== Sulfotransferase (SULT1C), Gallus gallus ==

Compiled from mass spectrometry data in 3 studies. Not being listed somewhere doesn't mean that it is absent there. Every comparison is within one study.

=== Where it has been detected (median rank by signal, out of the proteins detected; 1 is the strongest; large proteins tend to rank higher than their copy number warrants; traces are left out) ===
  liver [no. 360 of 3300 (2 studies, 240 to 480)]

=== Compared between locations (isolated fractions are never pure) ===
  migrasomes (collagen) vs cell body — Gallus gallus embryo cells — 2.6x lower (n=3)
  migrasomes (trypsin) vs cell body — Gallus gallus embryo cells — 2.7x lower (n=2)